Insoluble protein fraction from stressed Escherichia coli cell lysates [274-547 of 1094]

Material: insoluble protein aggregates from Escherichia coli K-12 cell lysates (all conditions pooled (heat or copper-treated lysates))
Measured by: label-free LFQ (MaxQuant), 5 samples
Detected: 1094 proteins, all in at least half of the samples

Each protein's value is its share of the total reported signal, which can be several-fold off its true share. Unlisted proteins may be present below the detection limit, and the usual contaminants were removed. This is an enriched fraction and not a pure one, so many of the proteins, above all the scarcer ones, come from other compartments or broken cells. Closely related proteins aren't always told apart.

malK [P68187] [0.041%]
fdoG [P32176] [0.041%]
obgE [P42641] [0.04%]
rlmL [P75864] [0.04%]
manX [P69797] [0.039%]
deoB [P0A6K6] [0.039%]
alaA [P0A959] [0.039%]
pepB [P37095] [0.038%]
galE [P09147] [0.038%]
nanK [P45425] [0.038%]
thiI [P77718] [0.037%]
hldD [P67910] [0.037%]
nusG [P0AFG0] [0.037%]
topA [P06612] [0.037%]
sseA [P31142] [0.037%]
rph [P0CG19] [0.037%]
fre [P0AEN1] [0.037%]
atpH [P0ABA4] [0.036%]
fabF [P0AAI5] [0.036%]
gpmI [P37689] [0.035%]
malT [P06993] [0.035%]
rnr [P21499] [0.035%]
wecE [P27833] [0.034%]
uspG [P39177] [0.034%]
hpt [P0A9M2] [0.034%]
yeeZ [P0AD12] [0.033%]
nanY [P39353] [0.033%]
yfbU [P0A8W8] [0.033%]
fkpA [P45523] [0.033%]
prfB [P07012] [0.033%]
ppiD [P0ADY1] [0.033%]
purU [P37051] [0.032%]
srlB [P05706] [0.032%]
rpoZ [P0A800] [0.032%]
fabG [P0AEK2] [0.032%]
rbsD [P04982] [0.032%]
rnc [P0A7Y0] [0.032%]
mglB [P0AEE5] [0.032%]
skp [P0AEU7] [0.032%]
cnoX [P77395] [0.032%]
pssA [P23830] [0.031%]
dksA [P0ABS1] [0.031%]
ppnN [P0ADR8] [0.031%]
ybeZ [P0A9K3] [0.031%]
deoD [P0ABP8] [0.031%]
lysU [P0A8N5] [0.03%]
uvrA [P0A698] [0.03%]
fabA [P0A6Q3] [0.03%]
ybhA [P21829] [0.029%]
clpB [P63284] [0.029%]
treB [P36672] [0.029%]
parC [P0AFI2] [0.029%]
rhlB [P0A8J8] [0.029%]
cdd [P0ABF6] [0.029%]
rsmI [P67087] [0.029%]
garD [P39829] [0.029%]
ycfP [P0A8E1] [0.029%]
proB [P0A7B5] [0.029%]
mtnN [P0AF12] [0.028%]
frmA [P25437] [0.028%]
nuoF [P31979] [0.028%]
aroG [P0AB91] [0.028%]
purL [P15254] [0.027%]
slyD [P0A9K9] [0.027%]
pepD [P15288] [0.027%]
metH [P13009] [0.027%]
pepA [P68767] [0.027%]
gsk [P0AEW6] [0.026%]
cydA [P0ABJ9] [0.026%]
trxA [P0AA25] [0.026%]
tldD [P0AGG8] [0.026%]
metQ [P28635] [0.026%]
fur [P0A9A9] [0.026%]
ybgI [P0AFP6] [0.026%]
hscA [P0A6Z1] [0.026%]
nrdD [P28903] [0.026%]
ppk [P0A7B1] [0.026%]
mfd [P30958] [0.025%]
preA [P25889] [0.025%]
rapZ [P0A894] [0.025%]
ybiT [P0A9U3] [0.024%]
yigL [P27848] [0.024%]
oxyR [P0ACQ4] [0.024%]
ubiE [P0A887] [0.024%]
speE [P09158] [0.024%]
adk [P69441] [0.024%]
amn [P0AE12] [0.024%]
tyrR [P07604] [0.024%]
cspA [P0A9X9] [0.024%]
atpF [P0ABA0] [0.024%]
nusB [P0A780] [0.024%]
greA [P0A6W5] [0.023%]
pgi [P0A6T1] [0.023%]
yhbS [P63417] [0.023%]
gcvP [P33195] [0.023%]
lptB [P0A9V1] [0.023%]
prlC [P27298] [0.023%]
rimM [P0A7X6] [0.023%]
mutS [P23909] [0.023%]
ppiB [P23869] [0.023%]
srlD [P05707] [0.023%]
hemE [P29680] [0.023%]
ppx [P0AFL6] [0.022%]
efp [P0A6N4] [0.022%]
cysK [P0ABK5] [0.022%]
rcsB [P0DMC7] [0.022%]
uspE [P0AAC0] [0.022%]
glmS [P17169] [0.022%]
queF [Q46920] [0.022%]
frdA [P00363] [0.022%]
ahpF [P35340] [0.022%]
can [P61517] [0.022%]
purF [P0AG16] [0.022%]
uspA [P0AED0] [0.022%]
aldA [P25553] [0.022%]
thrC [P00934] [0.022%]
wbbI [P37749] [0.022%]
prmB [P39199] [0.022%]
nanE [P0A761] [0.022%]
mpl [P37773] [0.022%]
rsuA [P0AA43] [0.021%]
dapD [P0A9D8] [0.021%]
wrbA [P0A8G6] [0.021%]
yeaD [P39173] [0.021%]
pdhR [P0ACL9] [0.021%]
murC [P17952] [0.021%]
patZ [P76594] [0.021%]
rpsT [P0A7U7] [0.021%]
crl [P24251] [0.021%]
rimO [P0AEI4] [0.02%]
smpB [P0A832] [0.02%]
map [P0AE18] [0.02%]
queC [P77756] [0.02%]
uup [P43672] [0.02%]
gpsA [P0A6S7] [0.019%]
metE [P25665] [0.019%]
sodB [P0AGD3] [0.019%]
glpB [P13033] [0.019%]
menB [P0ABU0] [0.019%]
pdxB [P05459] [0.019%]
ihfA [P0A6X7] [0.019%]
bcp [P0AE52] [0.019%]
hflX [P25519] [0.018%]
rbsK [P0A9J6] [0.018%]
rlmE [P0C0R7] [0.018%]
fklB [P0A9L3] [0.018%]
dhaL [P76014] [0.018%]
rffG [P27830] [0.018%]
ygjR [P42599] [0.018%]
dapA [P0A6L2] [0.018%]
dacA [P0AEB2] [0.018%]
yggL [P38521] [0.018%]
nagD [P0AF24] [0.018%]
gcvT [P27248] [0.018%]
speB [P60651] [0.017%]
ycdY [P75915] [0.017%]
sdhB [P07014] [0.017%]
serA [P0A9T0] [0.017%]
ptsP [P37177] [0.017%]
ycbX [P75863] [0.017%]
argS [P11875] [0.017%]
polA [P00582] [0.017%]
def [P0A6K3] [0.017%]
selO [P77649] [0.017%]
metL [P00562] [0.017%]
hisG [P60757] [0.017%]
ffh [P0AGD7] [0.016%]
ygeW [Q46803] [0.016%]
dxs [P77488] [0.016%]
ydgA [P77804] [0.016%]
cyoA [P0ABJ1] [0.016%]
selD [P16456] [0.016%]
hsdS [P05719] [0.016%]
yciT [P76034] [0.016%]
dusA [P32695] [0.016%]
ybjX [P75829] [0.016%]
yajC [P0ADZ7] [0.015%]
rdgB [P52061] [0.015%]
acuI [P26646] [0.015%]
cobB [P75960] [0.015%]
ycaR [P0AAZ7] [0.015%]
ompR [P0AA16] [0.015%]
acrA [P0AE06] [0.015%]
manZ [P69805] [0.015%]
fdhE [P13024] [0.015%]
lldD [P33232] [0.015%]
thyA [P0A884] [0.015%]
cyoB [P0ABI8] [0.015%]
nagB [P0A759] [0.015%]
spoT [P0AG24] [0.015%]
argP [P0A8S1] [0.015%]
yajQ [P0A8E7] [0.015%]
rnk [P0AFW4] [0.015%]
yciO [P0AFR4] [0.014%]
yhgF [P46837] [0.014%]
ftsY [P10121] [0.014%]
trpB [P0A879] [0.014%]
wecC [P27829] [0.014%]
ribE [P61714] [0.014%]
purB [P0AB89] [0.014%]
rsmA [P06992] [0.014%]
accB [P0ABD8] [0.014%]
trmJ [P0AE01] [0.014%]
tdk [P23331] [0.014%]
pflA [P0A9N4] [0.013%]
frr [P0A805] [0.013%]
maoP [P0ADN2] [0.013%]
gudD [P0AES2] [0.013%]
infA [P69222] [0.013%]
ydbK [P52647] [0.013%]
minE [P0A734] [0.013%]
bglA [Q46829] [0.013%]
erpA [P0ACC3] [0.013%]
gstB [P0ACA7] [0.013%]
rraA [P0A8R0] [0.013%]
yibN [P0AG27] [0.013%]
pepP [P15034] [0.013%]
thiL [P0AGG0] [0.013%]
yidA [P0A8Y5] [0.013%]
pyrC [P05020] [0.013%]
dhaM [P37349] [0.013%]
frmB [P51025] [0.013%]
ydhQ [P77552] [0.012%]
yeaG [P0ACY3] [0.012%]
rdgC [P36767] [0.012%]
mnmG [P0A6U3] [0.012%]
ygfB [P0A8C4] [0.012%]
aroH [P00887] [0.012%]
carB [P00968] [0.012%]
pgl [P52697] [0.012%]
nuoB [P0AFC7] [0.012%]
parE [P20083] [0.012%]
grpE [P09372] [0.012%]
guaC [P60560] [0.012%]
yjiA [P24203] [0.012%]
purR [P0ACP7] [0.012%]
mak [P23917] [0.012%]
solA [P40874] [0.012%]
trhO [P24188] [0.012%]
rnpA [P0A7Y8] [0.012%]
ftsA [P0ABH0] [0.012%]
lexA [P0A7C2] [0.012%]
epmB [P39280] [0.012%]
ptsH [P0AA04] [0.012%]
purC [P0A7D7] [0.012%]
btsT [P39396] [0.012%]
ftsH [P0AAI3] [0.012%]
rob [P0ACI0] [0.012%]
rsgA [P39286] [0.012%]
ldhA [P52643] [0.011%]
galK [P0A6T3] [0.011%]
cyaY [P27838] [0.011%]
ubiG [P17993] [0.011%]
hexR [P46118] [0.011%]
tgt [P0A847] [0.011%]
pncB [P18133] [0.011%]
tsx [P0A927] [0.011%]
nagA [P0AF18] [0.011%]
yggX [P0A8P3] [0.011%]
sspA [P0ACA3] [0.011%]
hrpA [P43329] [0.011%]
rhlE [P25888] [0.011%]
nrdB [P69924] [0.011%]
glgP [P0AC86] [0.011%]
rsmB [P36929] [0.01%]
mgtA [P0ABB8] [0.01%]
yniA [P77739] [0.01%]
ssb [P0AGE0] [0.01%]
gatA [P69828] [0.01%]
nuoI [P0AFD6] [0.01%]
prfC [P0A7I4] [0.01%]
ydcI [P77171] [0.01%]
fdx [P0A9R4] [0.01%]
mqo [P33940] [0.01%]